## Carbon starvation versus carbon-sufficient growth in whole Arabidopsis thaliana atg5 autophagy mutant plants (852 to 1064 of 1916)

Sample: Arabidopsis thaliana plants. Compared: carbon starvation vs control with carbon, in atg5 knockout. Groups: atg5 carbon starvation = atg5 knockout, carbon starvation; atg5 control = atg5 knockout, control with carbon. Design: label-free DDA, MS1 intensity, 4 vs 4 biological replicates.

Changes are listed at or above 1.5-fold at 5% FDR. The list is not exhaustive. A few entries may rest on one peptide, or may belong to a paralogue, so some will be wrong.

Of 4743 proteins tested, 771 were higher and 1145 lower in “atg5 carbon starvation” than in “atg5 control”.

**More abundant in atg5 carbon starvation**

| gene name | accession | protein name | fold | q |
| --- | --- | --- | --- | --- |
| UGT74F2 | O22822 | UDP-glycosyltransferase 74F2 | 2x | 7e-06 |
| At1g11930 | AT1G11930 | Pyridoxal phosphate homeostasis protein | 2x | 6e-07 |
| ATJ16 | Q8VXV4 | Chaperone protein dnaJ 16 | 2x | 0.0003 |
| At5g04830 | AT5G04830 | (thale cress) hypothetical protein | 2x | 0.006 |
| CXE2 | Q9SX78 | Probable carboxylesterase 2 | 2x | 0.006 |
| At5g58800 | Q9LUX9 | Probable NAD(P)H dehydrogenase (quinone) FQR1-like 3 | 2x | 0.006 |
| ADF2 | Q39251 | Actin-depolymerizing factor 2 | 2x | 6e-05 |
| DME | Q8LK56 | Transcriptional activator DEMETER | 2x | 8e-06 |
| At5g20550 | AT5G20550 | (thale cress) hypothetical protein | 2x | 0.004 |
| XDH1 | Q8GUQ8 | Xanthine dehydrogenase 1 | 2x | 0.0006 |
| PUMP5 | Q9SJY5 | Mitochondrial uncoupling protein 5 | 2x | 0.001 |
| At4g16260 | Q8VZJ2 | Probable glucan endo-1,3-beta-glucosidase At4g16260 | 2x | 0.0001 |
| At2g21620 | AT2G21620 | RESPONSIVE TO DESICCATION 2 | 2x | 1e-07 |
| At2g16460 | AT2G16460 | Uncharacterized protein | 2x | 0.02 |
| MPK2 | Q39022 | Mitogen-activated protein kinase 2 | 2x | 0.001 |
| At5g11330 | AT5G11330 | FAD-binding domain-containing protein | 2x | 3e-05 |
| VPS9A | Q9LT31 | Vacuolar protein sorting-associated protein 9A | 1.9x | 0.0002 |
| RANGAP1 | Q9LE82 | RAN GTPase-activating protein 1 | 1.9x | 1e-05 |
| SCPL50 | Q9M9Q6 | Serine carboxypeptidase-like 50 | 1.9x | 1e-05 |
| UGT74D1 | Q9SKC5 | UDP-glycosyltransferase 74D1 | 1.9x | 0.0001 |
| DLD | Q94AX4 | D-lactate dehydrogenase [cytochrome], mitochondrial | 1.9x | 0.0002 |
| At2g17845 | AT2G17845 | NAD(P)-binding Rossmann-fold superfamily protein | 1.9x | 0.008 |
| CYP71B34 | Q9LIP6 | Cytochrome P450 71B34 | 1.9x | 0.02 |
| XTH15 | Q38911 | Xyloglucan endotransglucosylase/hydrolase protein 15 | 1.9x | 0.0005 |
| MES7 | O80472 | Methylesterase 7 | 1.9x | 0.0009 |
| PAE1 | O81149 | Proteasome subunit alpha type-5-A | 1.9x | 0.04 |
| 4CLL5 | Q84P21 | Peroxisomal OPC-8:0-CoA ligase 1 | 1.9x | 3e-05 |
| At4g16180 | AT4G16180 | Uncharacterized protein | 1.9x | 0.008 |
| At5g24490 | AT5G24490 | 30S ribosomal protein | 1.9x | 7e-05 |
| DCI1 | Q9FHR8 | Delta(3,5)-Delta(2,4)-dienoyl-CoA isomerase, peroxisomal | 1.9x | 8e-05 |
| At4g34150 | AT4G34150 | At4g34150 | 1.9x | 0.0002 |
| PMEI10 | Q9SI74 | Pectinesterase inhibitor 10 | 1.9x | 0.0001 |
| DHS | Q9FI94 | Deoxyhypusine synthase | 1.9x | 0.01 |
| PATL1 | Q56WK6 | Patellin-1 | 1.9x | 5e-06 |
| At5g15320 | AT5G15320 | ATP synthase E chain | 1.9x | 0.0001 |
| At4g15640 | AT4G15640 | Adenylyl cyclase | 1.9x | 0.0002 |
| PDF2.3 | Q9ZUL7 | Defensin-like protein 1 | 1.9x | 0.002 |
| GDH1 | Q43314 | Glutamate dehydrogenase 1 | 1.9x | 2e-06 |
| CATHB3 | Q94K85 | Cathepsin B-like protease 3 | 1.9x | 9e-07 |
| RPL34B | Q9FE65 | Large ribosomal subunit protein eL34y | 1.9x | 7e-05 |
| AT4G29260.1 | AT4G29260.1 | Vegetative Storage Protein 3 | 1.9x | 0.005 |
| AT4G21445.1 | AT4G21445.1 | CHLORORESPIRATORY REDUCTION 9 | 1.9x | 0.005 |
| BGLU23 | Q9SR37 | Beta-glucosidase 23 | 1.9x | 0.0004 |
| AT5G63620.1 | AT5G63620.1 | hexenal response 2 | 1.9x | 3e-06 |
| RPL10B | Q08770 | Large ribosomal subunit protein uL16y | 1.9x | 0.007 |
| At5g07860 | AT5G07860 | HXXXD-type acyl-transferase family protein | 1.9x | 0.002 |
| CBSX3 | Q9LEV3 | CBS domain-containing protein CBSX3, mitochondrial | 1.9x | 9e-07 |
| At5g42470 | AT5G42470 | BRISC and BRCA1-A complex member 2 | 1.9x | 0.0002 |
| At3g54130 | Q9M391 | Ataxin-3 homolog | 1.9x | 2e-05 |
| CBR1 | Q9ZNT1 | NADH--cytochrome b5 reductase 1 | 1.9x | 0.003 |
| GSTT1 | Q9ZRT5 | Glutathione S-transferase T1 | 1.9x | 9e-06 |
| NIT3 | P46010 | Nitrilase 3 | 1.9x | 2e-05 |
| SBT1.4 | Q9LVJ1 | Subtilisin-like protease SBT1.4 | 1.9x | 1e-05 |
| PCBER1 | Q9T030 | Phenylcoumaran benzylic ether reductase 1 | 1.9x | 6e-05 |
| At5g10460 | AT5G10460 | At5g10460 | 1.9x | 0.001 |
| WDR55 | O80775 | WD repeat-containing protein 55 | 1.9x | 0.003 |
| At3g17020 | AT3G17020 | AT3g17020/K14A17_14 | 1.9x | 1e-06 |
| PUB13 | Q9SNC6 | U-box domain-containing protein 13 | 1.9x | 0.005 |
| At4g14490 | O23305 | FHA domain-containing protein At4g14490 | 1.9x | 0.0004 |
| EBM | Q75W54 | Mannosylglycoprotein endo-beta-mannosidase | 1.8x | 3e-05 |
| AT4G02120.2 | AT4G02120.2 | CTP synthase 3 | 1.8x | 0.0001 |
| TDX | Q8VWG7 | TPR repeat-containing thioredoxin TDX | 1.8x | 0.003 |
| NDC1 | Q8GXR9 | Alternative NAD(P)H-ubiquinone oxidoreductase C1, chloroplastic/mitochondrial | 1.8x | 0.03 |
| POP2 | Q94CE5 | Gamma-aminobutyrate transaminase POP2, mitochondrial | 1.8x | 3e-07 |
| PBP1 | O04314 | PYK10-binding protein 1 | 1.8x | 0.0001 |
| At3g50040 | AT3G50040 | At3g50040 | 1.8x | 4e-05 |
| KDSB | Q9C920 | 3-deoxy-manno-octulosonate cytidylyltransferase, mitochondrial | 1.8x | 0.001 |
| PER21 | Q42580 | Peroxidase 21 | 1.8x | 9e-05 |
| At4g21020 | AT4G21020 | Late embryogenesis abundant protein (LEA) family protein | 1.8x | 0.0002 |
| At1g44770 | AT1G44770 | At1g44770 | 1.8x | 0.003 |
| PAP17 | Q9SCX8 | Purple acid phosphatase 17 | 1.8x | 0.004 |
| AT5G65530.1 | AT5G65530.1 | Arabidopsis receptor-like cytoplasmic kinase AtRLCK VI_A3 | 1.8x | 0.002 |
| BGAL9 | Q9SCV3 | Beta-galactosidase 9 | 1.8x | 0.04 |
| At3g19010 | AT3G19010 | Fe2OG dioxygenase domain-containing protein | 1.8x | 3e-05 |
| ASG2 | Q94BQ3 | Protein ALTERED SEED GERMINATION 2 | 1.8x | 0.002 |
| 4CLL7 | Q9M0X9 | 4-coumarate--CoA ligase-like 7 | 1.8x | 1e-05 |
| NBR1 | Q9SB64 | Protein NBR1 homolog | 1.8x | 0.0004 |
| RAD52-1 | Q9FVV7 | DNA repair RAD52-like protein 1, mitochondrial | 1.8x | 0.0006 |
| ISS1 | Q9C969 | Aromatic aminotransferase ISS1 | 1.8x | 7e-07 |
| CPK3 | Q42479 | Calcium-dependent protein kinase 3 | 1.8x | 0.0001 |
| PAS2 | Q8VZB2 | Very-long-chain (3R)-3-hydroxyacyl-CoA dehydratase PASTICCINO 2 | 1.8x | 0.005 |
| ASB1 | Q42565 | Anthranilate synthase beta subunit 1, chloroplastic | 1.8x | 0.02 |
| At5g27820 | AT5G27820 | (thale cress) hypothetical protein | 1.8x | 0.0002 |
| STR2 | Q24JL3 | Thiosulfate/3-mercaptopyruvate sulfurtransferase 2 | 1.8x | 7e-06 |
| CERK1 | A8R7E6 | Chitin elicitor receptor kinase 1 | 1.8x | 0.02 |
| PAO | Q9FYC2 | Pheophorbide a oxygenase, chloroplastic | 1.8x | 0.0004 |
| At1g32160 | AT1G32160 | At1g32160/F3C3_6 | 1.8x | 0.03 |
| At1g14910 | P94017 | Putative clathrin assembly protein At1g14910 | 1.8x | 0.02 |
| At1g61900 | Q8GUI4 | Uncharacterized GPI-anchored protein At1g61900 | 1.8x | 0.005 |
| At4g37550 | AT4G37550 | Acetamidase/Formamidase family protein | 1.8x | 1e-05 |
| ATTI4 | Q8RYE7 | Defensin-like protein 196 | 1.8x | 0.0004 |
| APP1 | F4JQH3 | Aminopeptidase P1 | 1.8x | 2e-06 |
| ACX3 | P0CZ23 | Acyl-coenzyme A oxidase 3, peroxisomal | 1.8x | 5e-07 |
| COR47 | P31168 | Dehydrin COR47 | 1.8x | 8e-05 |
| MOS14 | Q8GUL2 | Transportin MOS14 | 1.8x | 2e-05 |
| HSFA1A | P41151 | Heat stress transcription factor A-1a | 1.8x | 0.01 |
| At1g21670 | AT1G21670 | (thale cress) hypothetical protein | 1.8x | 1e-05 |
| CXE12 | Q9SMN0 | Probable carboxylesterase 12 | 1.8x | 9e-07 |
| PER3 | O23044 | Peroxidase 3 | 1.8x | 0.0002 |
| At4g33640 | Q8LBN7 | Costars family protein At4g33640 | 1.8x | 1e-05 |
| RRP46 | Q9LX74 | Exosome complex exonuclease RRP46 homolog | 1.8x | 0.003 |
| At3g11930 | AT3G11930 | UspA domain-containing protein | 1.8x | 4e-05 |
| SLY1 | Q9SL48 | SEC1 family transport protein SLY1 | 1.8x | 3e-05 |
| AT3G19830.4 | AT3G19830.4 |  | 1.8x | 3e-05 |
| At5g50180 | AT5G50180 | (thale cress) hypothetical protein | 1.8x | 0.0005 |
| UGT71C5 | Q9FE68 | UDP-glycosyltransferase 71C5 | 1.8x | 2e-05 |
| PIP2-7 | P93004 | Aquaporin PIP2-7 | 1.8x | 0.002 |

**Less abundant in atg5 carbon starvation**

| gene | protein id | description | fold | q |
| --- | --- | --- | --- | --- |
| APX6 | Q8GY91 | Putative L-ascorbate peroxidase 6 | 3.2x | 0.0002 |
| ALDH22A1 | Q0WSF1 | Aldehyde dehydrogenase 22A1 | 3.2x | 3e-05 |
| BSK7 | F4I3M3 | Serine/threonine-protein kinase BSK7 | 3.2x | 0.0005 |
| EIN2 | Q9S814 | Ethylene-insensitive protein 2 | 3.1x | 0.0002 |
| DHS1 | P29976 | Phospho-2-dehydro-3-deoxyheptonate aldolase 1, chloroplastic | 3.1x | 1e-06 |
| At5g61450 | AT5G61450 | P-loop containing nucleoside triphosphate hydrolases superfamily protein | 3.1x | 0.004 |
| STY8 | O22558 | Serine/threonine-protein kinase STY8 | 3.1x | 7e-05 |
| ycf2-A | P56786 | Protein Ycf2 | 3.1x | 0.0001 |
| UBC27 | Q9FI61 | Ubiquitin-conjugating enzyme E2 27 | 3.1x | 0.0002 |
| At2g39360 | O80623 | Probable receptor-like protein kinase At2g39360 | 3.1x | 0.0002 |
| SPI | F4HZB2 | Protein SPIRRIG | 3.1x | 5e-05 |
| HHL1 | Q8LDL0 | Protein HHL1, chloroplastic | 3.1x | 2e-05 |
| AHL | Q38945 | 3',5'-bisphosphate nucleotidase AHL | 3.1x | 0.003 |
| At4g33830 | AT4G33830 | Glycosyl hydrolase family 10 protein | 3.1x | 0.01 |
| NUP62 | Q8L7F7 | Nuclear pore complex protein NUP62 | 3.1x | 0.0001 |
| PRP40A | B6EUA9 | Pre-mRNA-processing protein 40A | 3.1x | 0.0002 |
| FAB2 | O22832 | Stearoyl-[acyl-carrier-protein] 9-desaturase 7, chloroplastic | 3.1x | 8e-08 |
| MCM2 | Q9LPD9 | DNA replication licensing factor MCM2 | 3.1x | 5e-05 |
| B'ZETA | Q9LVE2 | Serine/threonine protein phosphatase 2A 59 kDa regulatory subunit B' zeta isoform | 3.1x | 4e-05 |
| CP29B | Q9ZUU4 | RNA-binding protein CP29B, chloroplastic | 3.1x | 1e-06 |
| SMT1 | Q9LM02 | Cycloartenol-C-24-methyltransferase | 3x | 0.0003 |
| At3g46920 | AT3G46920 | Protein kinase superfamily protein with octicosapeptide/Phox/Bem1p domain | 3x | 0.0002 |
| HMGB4 | Q42344 | High mobility group B protein 4 | 3x | 0.0005 |
| DXR | Q9XFS9 | 1-deoxy-D-xylulose 5-phosphate reductoisomerase, chloroplastic | 3x | 2e-06 |
| ISPG | F4K0E8 | 4-hydroxy-3-methylbut-2-en-1-yl diphosphate synthase (ferredoxin), chloroplastic | 3x | 2e-06 |
| At4g33540 | AT4G33540 | Metallo-beta-lactamase family protein | 3x | 1e-05 |
| At1g43560 | Q8L7S9 | Thioredoxin Y2, chloroplastic | 3x | 7e-07 |
| petC | Q9ZR03 | Cytochrome b6-f complex iron-sulfur subunit, chloroplastic | 3x | 0.0001 |
| At4g17270 | Q9M0M4 | Putative MO25-like protein At4g17270 | 3x | 0.03 |
| KLCR2 | Q9LII8 | Protein KINESIN LIGHT CHAIN-RELATED 2 | 3x | 0.003 |
| ECT1 | Q3MK94 | YTH domain-containing protein ECT1 | 3x | 0.0009 |
| VPS33 | Q94KJ7 | Vacuolar protein-sorting-associated protein 33 homolog | 3x | 0.0003 |
| RIBF2 | Q8VZR0 | FAD synthetase 2, chloroplastic | 3x | 0.04 |
| PSAL | Q9SUI4 | Photosystem I reaction center subunit XI, chloroplastic | 3x | 1e-05 |
| At1g26850 | B9DFI7 | Probable methyltransferase PMT2 | 3x | 0.002 |
| TOC75-3 | Q9STE8 | Protein TOC75-3, chloroplastic | 3x | 2e-05 |
| VOZ2 | Q9SLB9 | Transcription factor VOZ2 | 3x | 2e-05 |
| At5g11900 | AT5G11900 | Translation machinery-associated protein 22 | 3x | 6e-05 |
| At2g23930 | O82221 | Probable small nuclear ribonucleoprotein G | 3x | 1e-05 |
| TOPP6 | P48486 | Serine/threonine-protein phosphatase PP1 isozyme 6 | 3x | 0.01 |
| GLL23 | Q8W4H8 | Inactive GDSL esterase/lipase-like protein 23 | 3x | 0.0002 |
| LTP10 | Q9LZV9 | Non-specific lipid-transfer protein 10 | 3x | 0.001 |
| At5g66470 | Q8VZ74 | GTPase ERA-like, chloroplastic | 3x | 1e-05 |
| IQD32 | Q9FXI5 | Protein IQ-DOMAIN 32 | 3x | 6e-05 |
| MORF2 | O22793 | Multiple organellar RNA editing factor 2, chloroplastic | 3x | 4e-05 |
| psbD | P56761 | Photosystem II D2 protein | 3x | 5e-06 |
| NUP50B | Q9LW88 | Nuclear pore complex protein NUP50B | 3x | 0.009 |
| COG8 | Q84K25 | Conserved oligomeric Golgi complex subunit 8 | 3x | 0.0008 |
| At2g35605 | AT2G35605 | (thale cress) hypothetical protein | 2.9x | 0.0001 |
| ORRM6 | Q9FX45 | Organelle RRM domain-containing protein 6, chloroplastic | 2.9x | 4e-06 |
| psbB | P56777 | Photosystem II CP47 reaction center protein | 2.9x | 6e-06 |
| UBA2A | Q9LES2 | UBP1-associated protein 2A | 2.9x | 0.002 |
| RABA1C | Q9FK68 | Ras-related protein RABA1c | 2.9x | 0.0001 |
| PEX14 | Q9FXT6 | Peroxisomal membrane protein PEX14 | 2.9x | 0.0004 |
| APA2 | Q8VYL3 | Aspartic proteinase A2 | 2.9x | 1e-06 |
| AGD7 | O80925 | ADP-ribosylation factor GTPase-activating protein AGD7 | 2.9x | 1e-05 |
| At4g28780 | Q9SVU5 | GDSL esterase/lipase At4g28780 | 2.9x | 0.0002 |
| OFP16 | Q9SKY9 | Transcription repressor OFP16 | 2.9x | 0.04 |
| P67 | Q8GWE0 | Pentatricopeptide repeat-containing protein At4g16390, chloroplastic | 2.9x | 4e-06 |
| BCAT3 | Q9M401 | Branched-chain-amino-acid aminotransferase 3, chloroplastic | 2.9x | 1e-07 |
| At5g45950 | Q9FJ41 | GDSL esterase/lipase At5g45950 | 2.9x | 2e-05 |
| SWEETIE | F4HRS2 | Protein SWEETIE | 2.9x | 0.03 |
| LTD | Q8VY88 | Protein LHCP TRANSLOCATION DEFECT | 2.9x | 0.0001 |
| At4g13200 | Q8LDV3 | Uncharacterized protein At4g13200, chloroplastic | 2.9x | 1e-06 |
| ACT12 | P53497 | Actin-12 | 2.9x | 0.01 |
| At4g36210 | AT4G36210 | Transmembrane/coiled-coil protein (DUF726) | 2.9x | 0.002 |
| AT1G20220.1 | AT1G20220.1 |  | 2.9x | 7e-06 |
| SMG7 | A9QM73 | Nonsense-mediated mRNA decay factor SMG7 | 2.9x | 0.006 |
| PER57 | Q43729 | Peroxidase 57 | 2.9x | 0.02 |
| At1g15730 | AT1G15730 | At1g15730/F7H2_7 | 2.9x | 2e-06 |
| At1g29350 | AT1G29350 | RNA polymerase II degradation factor-like protein (DUF1296) | 2.9x | 7e-06 |
| FLS1 | Q96330 | Flavonol synthase/flavanone 3-hydroxylase | 2.9x | 0.0002 |
| CYP79F1 | Q949U1 | Dihomomethionine N-hydroxylase | 2.8x | 0.0003 |
| TOM5 | Q9SD80 | Mitochondrial import receptor subunit TOM5 homolog | 2.8x | 5e-06 |
| TIC55 | Q9SK50 | Protein TIC 55, chloroplastic | 2.8x | 0.001 |
| TADA | Q9S7I0 | tRNA(adenine(34)) deaminase, chloroplastic | 2.8x | 7e-05 |
| MAP1B | Q9FV52 | Methionine aminopeptidase 1B, chloroplastic | 2.8x | 0.0004 |
| At2g04520 | AT2G04520 | Eukaryotic translation initiation factor 4C | 2.8x | 6e-05 |
| PAE3 | O80731 | Pectin acetylesterase 3 | 2.8x | 7e-05 |
| MOS4 | Q949S9 | Pre-mRNA-splicing factor SPF27 homolog | 2.8x | 0.003 |
| CAX1 | Q39253 | Vacuolar cation/proton exchanger 1 | 2.8x | 0.02 |
| At1g07700 | Q9C5C5 | Thioredoxin-like 4, chloroplastic | 2.8x | 0.0003 |
| APUM24 | Q9LRZ3 | Pumilio homolog 24 | 2.8x | 8e-05 |
| At5g35970 | AT5G35970 | AT5G35970 protein | 2.8x | 3e-05 |
| PER45 | Q96522 | Peroxidase 45 | 2.8x | 7e-06 |
| ISA3 | Q9M0S5 | Isoamylase 3, chloroplastic | 2.8x | 0.008 |
| FTSH5 | Q9FH02 | ATP-dependent zinc metalloprotease FTSH 5, chloroplastic | 2.8x | 4e-06 |
| CCR4-1 | Q8W0Z9 | Carbon catabolite repressor protein 4 homolog 1 | 2.8x | 2e-06 |
| At5g45170 | AT5G45170 | Haloacid dehalogenase-like hydrolase (HAD) superfamily protein | 2.8x | 1e-05 |
| At3g52470 | AT3G52470 | (thale cress) hypothetical protein | 2.8x | 0.006 |
| UXS4 | Q8S8T4 | UDP-glucuronic acid decarboxylase 4 | 2.8x | 0.003 |
| RRA3 | Q9LN62 | Arabinosyltransferase RRA3 | 2.8x | 0.04 |
| ASK4 | Q9LNT9 | SKP1-like protein 4 | 2.7x | 2e-05 |
| AT1G56200.1 | AT1G56200.1 | glucose sensitive mutant 3, embryo defective 1303 | 2.7x | 7e-05 |
| At1g77330 | Q0WPW4 | 1-aminocyclopropane-1-carboxylate oxidase 5 | 2.7x | 1e-06 |
| At3g07460 | AT3G07460 | Transmembrane protein | 2.7x | 0.001 |
| At5g19370 | Q93WI0 | Rhodanese-like/PpiC domain-containing protein 12, chloroplastic | 2.7x | 2e-06 |
| ACD11 | O64587 | Accelerated cell death 11 | 2.7x | 0.03 |
| CBC2 | Q9FGB1 | Serine/threonine-protein kinase 52 | 2.7x | 3e-05 |
| FTSH4 | O80983 | ATP-dependent zinc metalloprotease FTSH 4, mitochondrial | 2.7x | 0.0003 |
| At4g24270 | AT4G24270 | EMBRYO DEFECTIVE 140 | 2.7x | 0.0002 |
| At5g42100 | Q9FHX5 | Glucan endo-1,3-beta-glucosidase 10 | 2.7x | 0.0005 |
| BIO2 | P54967 | Biotin synthase, mitochondrial | 2.7x | 0.0001 |
| At3g11230 | Q9C777 | Protein yippee-like At3g11230 | 2.7x | 0.0004 |
| FMT | F4J5S1 | Clustered mitochondria protein | 2.7x | 2e-05 |
| GSA2 | Q42522 | Glutamate-1-semialdehyde 2,1-aminomutase 2, chloroplastic | 2.7x | 8e-08 |